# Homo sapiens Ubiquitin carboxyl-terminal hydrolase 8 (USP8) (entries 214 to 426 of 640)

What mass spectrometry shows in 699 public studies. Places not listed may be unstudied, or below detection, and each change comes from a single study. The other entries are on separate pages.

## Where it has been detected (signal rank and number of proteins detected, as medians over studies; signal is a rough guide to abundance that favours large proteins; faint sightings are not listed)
PL-21 cells | no. 2500 of 5700 (1 study)
tonsil | no. 2300 of 5000 (1 study)
UPMD2 cells | no. 1900 of 3200 (1 study)
cultured cancer cells | no. 3000 of 8300 (1 study)
AsPC-1 cells | no. 2400 of 5300 (2 studies, 2200 to 2600)
IGROV1 cells | no. 2400 of 5200 (1 study)
substantia nigra | no. 2400 of 5200 (1 study)
A549 cells (Homo sapiens with Severe acute respiratory syndrome coronavirus 2) | no. 2300 of 4500 (3 studies, 1400 to 2400)
SW1990 cells | no. 2800 of 7000 (1 study)
HK-2 cells (Homo sapiens with Severe acute respiratory syndrome coronavirus 2) | no. 2200 of 4300 (1 study)
kidney cortex | no. 2600 of 6200 (1 study)
U2OS cells | no. 2900 of 7500 (8 studies, middle half 2800 to 3300)
HAP1 cells | no. 2800 of 7100 (9 studies, middle half 2400 to 3500)
HUVEC | no. 2900 of 7500 (4 studies, 2500 to 3600)
Flp-In 293 cells | no. 2900 of 7700 (1 study)
OCI-AML3 cells | no. 2600 of 6000 (1 study)
SiHa cells (Homo sapiens with Human papillomavirus type 16) | no. 2100 of 3900 (1 study)
head and neck squamous cell carcinoma tumor | no. 3200 of 9200 (1 study)
tear fluid | no. 1900 of 3200 (2 studies, 1800 to 2000)
kidney endothelial cells | no. 3100 of 8500 (1 study)
U-87 MG cells | no. 3000 of 7900 (2 studies, 2600 to 3500)
gingival crevicular fluid (Homo sapiens with microbial community) | no. 1700 of 2500 (1 study)
THP-1 cells (Homo sapiens with Semliki Forest virus) | no. 2400 of 4900 (1 study)
cultured adipocytes | no. 2600 of 6000 (1 study)
hepatic progenitor cells | no. 2000 of 3400 (1 study)
Mast97 cells | no. 3200 of 8700 (1 study)
lung endothelial cells | no. 3200 of 8500 (1 study)
blood outgrowth endothelial cells | no. 3100 of 8300 (1 study)
naive pluripotent stem cells | no. 2300 of 4300 (1 study)
Hs 578T cells | no. 2600 of 5600 (2 studies, 1200 to 4000)
U251 cells | no. 2800 of 6600 (2 studies, 2300 to 3300)
cerebral organoids | no. 3000 of 7200 (4 studies, 1600 to 4000)
lung | no. 3300 of 8800 (3 studies, 2600 to 3900)
NCI-H292 cells | no. 2700 of 6000 (1 study)
oral squamous cell carcinoma | no. 2400 of 4600 (1 study)
GAMG cells | no. 3000 of 7000 (2 studies, 2900 to 3000)
RPMI-8226 cells | no. 2800 of 6200 (2 studies, 1600 to 4000)
SH-SY5Y cells | no. 3200 of 8000 (10 studies, middle half 2400 to 3800)
MIA PaCa-2 cells | no. 2800 of 6100 (7 studies, 1100 to 4200)
gastric cancer cell lines | no. 3100 of 7500 (1 study)
Hep3B2.1-7 cells | no. 2900 of 6600 (1 study)
CHME3 cells | no. 2200 of 3800 (1 study)
MAST109 cells | no. 3300 of 8700 (1 study)
kidney tubulointerstitium | no. 3000 of 6800 (1 study)
iPS cells | no. 2400 of 4300 (3 studies, 2000 to 2500)
blood neutrophils | no. 2400 of 4500 (2 studies, 2100 to 2700)
HepG2 cells | no. 3200 of 7800 (12 studies, middle half 2900 to 3800)
OCI-AML2 cells | no. 2800 of 6100 (1 study)
EA.hy926 cells | no. 3200 of 7900 (2 studies, 3100 to 3400)
Flp-In T-REx 293 cells | no. 3300 of 8300 (1 study)
KCNR cells | no. 3400 of 8700 (1 study)
pluripotent stem cells | no. 2800 of 5600 (1 study)
pancreatic islets | no. 3100 of 6900 (1 study)
H441 cells | no. 3200 of 7700 (2 studies, 2500 to 3900)
HEK293T cells | no. 3000 of 6700 (22 studies, middle half 2700 to 4200)
entorhinal cortex | no. 2600 of 4800 (1 study)
OECM-1 cells | no. 3000 of 6700 (1 study)
white matter | no. 2700 of 5200 (2 studies, 2500 to 2900)
OVCAR-8 cells | no. 2900 of 6300 (2 studies, 1800 to 4100)
UPMM2 cells | no. 2000 of 3000 (1 study)
OCI-AML5 cells | no. 2900 of 5900 (1 study)
heart left ventricle | no. 3100 of 6800 (2 studies, 3000 to 3100)
SW620 cells | no. 3100 of 6800 (3 studies, 2600 to 3400)
Calu-3 cells | no. 3200 of 7400 (2 studies, 3000 to 3500)
SKM-1 cells | no. 2900 of 6000 (1 study)
diffuse intrinsic pontine glioma cells | no. 2200 of 3300 (1 study)
SaOS-2 cells | no. 2700 of 5400 (2 studies, 2200 to 3300)
H226 cells | no. 2100 of 3100 (1 study)
iPSC-derived endothelial cells | no. 3100 of 6700 (1 study)
brain | no. 2800 of 5700 (2 studies, 2300 to 3400)
olfactory neuroepithelial cells | no. 2000 of 2900 (1 study)
SIG-M5 cells | no. 2900 of 5800 (1 study)
HEK293A cells | no. 2500 of 4400 (1 study)
stem cell-derived cerebral organoids | no. 2800 of 5600 (1 study)
KG-1a cells | no. 2900 of 6000 (1 study)
blood platelets | no. 2300 of 3700 (2 studies, 2000 to 2500)
colon goblet cells | no. 3100 of 6800 (1 study)
neutrophils | no. 2400 of 3900 (2 studies, 1500 to 3300)
LGG275 astrocytoma cells | no. 2800 of 5300 (1 study)
PLB-985 cells | no. 2900 of 5900 (1 study)
placental villi (Homo sapiens with Zika virus) | no. 2200 of 3200 (1 study)
melanoma | no. 3300 of 7400 (2 studies, 2500 to 4000)
SCC61 cells | no. 2200 of 3300 (1 study)
cardiac endothelial cells | no. 3500 of 8400 (1 study)
MelJuSo cells | no. 3100 of 6700 (1 study)
EGI-1 cells | no. 2900 of 5800 (1 study)
monocyte-derived macrophages | no. 2900 of 5800 (5 studies, 1800 to 4700)
bronchoalveolar lavage fluid | no. 2600 of 4600 (1 study)
PC-3 cells | no. 3300 of 7200 (6 studies, 2300 to 3600)
dermal fibroblasts | no. 2900 of 5800 (7 studies, 1600 to 3900)
SK-MEL-147 cells | no. 3400 of 8000 (1 study)
metastatic pancreatic ductal adenocarcinoma tumor | no. 3200 of 7000 (1 study)
bone marrow stromal stem cells | no. 2300 of 3700 (1 study)
iPSC-derived neuronal cells | no. 3400 of 7600 (1 study)
SK-N-SH cells (Homo sapiens with Severe acute respiratory syndrome coronavirus 2) | no. 2600 of 4600 (1 study)
HEK293 cells | no. 3300 of 7100 (26 studies, middle half 2800 to 4300)
A549 cells (Homo sapiens with Human adenovirus C serotype 5) | no. 2900 of 5600 (1 study)
KG-1 cells | no. 3000 of 6000 (1 study)
chronic lymphocytic leukemia cells | no. 2500 of 4000 (2 studies, 2300 to 2700)
hippocampus | no. 2500 of 4200 (3 studies, 2000 to 2700)
placental villi | no. 2200 of 3200 (1 study)
AC16 cells | no. 3100 of 6500 (2 studies, 2300 to 4000)
A375 cells | no. 3100 of 6200 (10 studies, middle half 2700 to 3200)
CD4+ CAR-T cells | no. 2800 of 5100 (1 study)
glioblastoma tumor | no. 2200 of 3100 (1 study)
SK-MEL-2 cells | no. 3200 of 6600 (1 study)
skin | no. 2800 of 5200 (3 studies, 2200 to 2900)
ME-1 cells | no. 3000 of 5800 (1 study)
Caco-2 cells | no. 3000 of 6000 (4 studies, 2000 to 3300)
PNT1A cells | no. 2900 of 5300 (1 study)
AC16 cells (Homo sapiens with Severe acute respiratory syndrome coronavirus 2) | no. 2600 of 4400 (1 study)
HCT-15 cells | no. 3000 of 5900 (2 studies, 2500 to 3600)
Ramos cells | no. 3200 of 6600 (3 studies, 2700 to 3500)
umbilical vein endothelial cells | no. 3000 of 5900 (3 studies, 650 to 4000)
TT cells | no. 3600 of 8100 (1 study)
prostate cancer organoids | no. 3300 of 7100 (1 study)
endothelial colony forming cells | no. 3600 of 8300 (1 study)
cerebral cortex | no. 3000 of 5600 (3 studies, 2900 to 3100)
synovial fibroblasts | no. 3100 of 6000 (1 study)
breast tumor | no. 2800 of 4900 (3 studies, 2600 to 3800)
valve interstitial cells | no. 3500 of 7600 (1 study)
bone marrow mesenchymal stromal cells | no. 3100 of 5800 (1 study)
OPM-2 cells | no. 3600 of 8100 (1 study)
A431 cells | no. 3600 of 8000 (2 studies, 3300 to 3900)
SK-MEL-239 cells | no. 2800 of 4700 (1 study)
H9 embryonic stem cells | no. 2700 of 4600 (1 study)
liver sinusoidal endothelial cells | no. 3400 of 6800 (1 study)
KM12SM cells | no. 3300 of 6700 (1 study)
KM12 cells | no. 3300 of 6700 (1 study)
SK-N-BE(2) cells | no. 3300 of 6600 (2 studies, 3000 to 3600)
transplanted colon organoids | no. 3300 of 6700 (1 study)
SCaBER cells | no. 3000 of 5400 (1 study)
granulosa cells | no. 3100 of 5700 (1 study)
EOL-1 cells | no. 3100 of 5900 (1 study)
temporal cortex | no. 2800 of 4800 (2 studies, 2800 to 2900)
HEL cells | no. 3000 of 5500 (1 study)
KURAMOCHI cells | no. 2900 of 5100 (1 study)
telencephalic organoids | no. 3200 of 5900 (1 study)
Huh7 cells | no. 3700 of 7900 (6 studies, 2600 to 6000)
cortical organoids | no. 3100 of 5400 (2 studies, 2400 to 3700)
brain microvascular endothelial cells | no. 3000 of 5300 (3 studies, 2900 to 4600)
AGS cells | no. 3000 of 5300 (3 studies, 3000 to 3200)
A549-ACE2 cells (Homo sapiens with Severe acute respiratory syndrome-related coronavirus) | no. 3200 of 5700 (1 study)
fibroblasts | no. 3600 of 7300 (3 studies, 1800 to 3600)
hepatic stellate cells | no. 3400 of 6400 (1 study)
coronary artery endothelial cells | no. 2900 of 4800 (2 studies, 2900 to 3000)
SET-2 cells | no. 3300 of 5900 (1 study)
enteroids | no. 3400 of 6300 (1 study)
MDA-MB-231 cells | no. 3300 of 6200 (17 studies, middle half 1700 to 3700)
KYSE-270 cells | no. 3900 of 8300 (1 study)
NCI-H2030 cells | no. 3200 of 5600 (2 studies, 3100 to 3300)
dermal lymphatic endothelial cells | no. 2900 of 4600 (1 study)
iPSC-derived dopaminergic neurons | no. 4000 of 8800 (1 study)
iPSC-derived midbrain progenitor cells | no. 3500 of 6700 (1 study)
CaOV3 cells | no. 3000 of 5000 (1 study)
urothelial tumoroids | no. 2600 of 3800 (1 study)
iPSC-derived cardiomyocytes | no. 3400 of 6500 (3 studies, 2200 to 3700)
bronchial epithelial cells (Homo sapiens with Severe acute respiratory syndrome coronavirus 2) | no. 3100 of 5400 (1 study)
intestinal epithelial cell monolayers | no. 3200 of 5500 (1 study)
293T cells (Homo sapiens with Severe acute respiratory syndrome coronavirus 2) | no. 3700 of 7600 (1 study)
H460 cells | no. 3500 of 6500 (1 study)
ovarian clear cell carcinoma cells | no. 3400 of 6100 (1 study)
293T cells | no. 3700 of 7600 (1 study)
iPSC-derived cardiomyocyte differentiation culture | no. 2800 of 4400 (1 study)
bronchial epithelial cells | no. 3200 of 5500 (1 study)
exocrine pancreas | no. 3300 of 5800 (2 studies, 3200 to 3300)
BLM cells | no. 3800 of 7700 (1 study)
colorectal cancer organoids | no. 3400 of 6300 (2 studies, 2900 to 4000)
Kasumi-1 cells | no. 3300 of 5900 (1 study)
LX-2 cells | no. 3700 of 7300 (2 studies, 3600 to 3900)
bronchial epithelial cells (Homo sapiens with Severe acute respiratory syndrome-related coronavirus) | no. 3200 of 5400 (1 study)
CD4+CCR6+ T cells | no. 3100 of 5000 (1 study)
lentoid bodies | no. 4100 of 8700 (1 study)
Huh7 cells (Homo sapiens with Severe acute respiratory syndrome coronavirus 2) | no. 3400 of 5900 (2 studies, 2600 to 4100)
right atrium | no. 3200 of 5300 (1 study)
NB4 cells | no. 3400 of 6000 (1 study)
Merkel cell carcinoma xenograft tumor (Homo sapiens with Mus musculus) | no. 4600 of 11000 (1 study)
HMy2.C1R cells | no. 3900 of 7700 (1 study)
hepatocytes | no. 3200 of 5200 (1 study)
endothelial cells | no. 2900 of 4300 (1 study)
patient-derived tumoroids | no. 3600 of 6600 (1 study)
MD55A3 cells | no. 3900 of 7700 (1 study)
SD-1 cells | no. 3400 of 5700 (1 study)
LP-1 cells | no. 4100 of 8100 (1 study)
T-REx-293 cells | no. 4300 of 8900 (1 study)
iPSC-derived neurons | no. 3700 of 6900 (5 studies, 2200 to 4400)
JHOC-5 cells | no. 3700 of 6900 (2 studies, 3100 to 4400)
UM-UC-3 cells | no. 3300 of 5200 (1 study)
HUVEC-CS cells | no. 3500 of 5900 (1 study)
pericytes | no. 3700 of 6500 (1 study)
kidney tubules | no. 3200 of 5000 (1 study)
induced neurons | no. 3800 of 6700 (4 studies, 1900 to 4100)
HFF-1 cells (Homo sapiens with Human betaherpesvirus 5) | no. 3300 of 5100 (1 study)
OVSAHO cells | no. 3200 of 5000 (1 study)
A1847 cells | no. 3000 of 4400 (1 study)
intestinal organoid monolayers (Homo sapiens with microbial community) | no. 3700 of 6300 (1 study)
colorectal tumor | no. 4100 of 8000 (2 studies, 3600 to 4600)
soleus muscle | no. 3500 of 5800 (1 study)
H4 cells | no. 3300 of 5100 (1 study)
NCI-H1975 cells | no. 4100 of 7900 (1 study)
SK-N-BE(2) cells (Homo sapiens with Human alphaherpesvirus 3) | no. 3500 of 5600 (1 study)
sperm | no. 3800 of 6800 (2 studies, 3400 to 4300)
left atrium | no. 3400 of 5300 (1 study)
SW1463 cells | no. 4300 of 8600 (1 study)
OE33 cells | no. 3400 of 5500 (1 study)
T cells | no. 3400 of 5300 (2 studies, 3300 to 3500)
HMC3 cells | no. 4200 of 8100 (2 studies, 4100 to 4300)
bladder cancer cell lines | no. 3300 of 4900 (1 study)
LNCaP cells | no. 3800 of 6600 (3 studies, 3400 to 3900)
cardiac organoids | no. 3800 of 6600 (1 study)
adrenal gland | no. 3900 of 6900 (2 studies, 3800 to 4000)
ovarian tumor | no. 4100 of 7300 (3 studies, 3900 to 4200)
NT2-D1 cells | no. 3300 of 4800 (1 study)